Title: Spindle pole body-associated protein CIK1 (CIK1) in Saccharomyces cerevisiae

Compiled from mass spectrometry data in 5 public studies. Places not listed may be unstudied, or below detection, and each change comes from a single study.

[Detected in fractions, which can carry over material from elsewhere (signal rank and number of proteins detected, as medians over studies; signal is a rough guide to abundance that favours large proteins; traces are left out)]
- cultured cells, 78,000 g pellet	#550 of 2800 (1 study)
- cultured cells, 3,000 g pellet	#810 of 3900 (1 study)
- cultured cells, insoluble fraction	#790 of 3200 (1 study)
- cultured cells, chromatin	#970 of 4300 (2 studies, 730 to 1200)

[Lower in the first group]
- whole-cell extract of alpha-factor G1-arrested Saccharomyces cerevisiae cells | Zeocin vs untreated, in wild-type cells | 1.5-fold (n=3)
- whole-cell extract of alpha-factor G1-arrested Saccharomyces cerevisiae cells | Zeocin vs untreated, in arp8 deletion cells | 1.6-fold (n=3)
- whole-cell extract of alpha-factor G1-arrested Saccharomyces cerevisiae cells | Zeocin vs untreated, in nhp6a nhp6b double deletion cells | 1.4-fold (n=3)

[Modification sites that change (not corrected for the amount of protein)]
- T40 phosphorylation (Q01649): Saccharomyces cerevisiae wild-type cells grown in synthetic dextrose complete medium | nitrogen starvation vs exponential growth, wild type | 1.6-fold lower (n=6)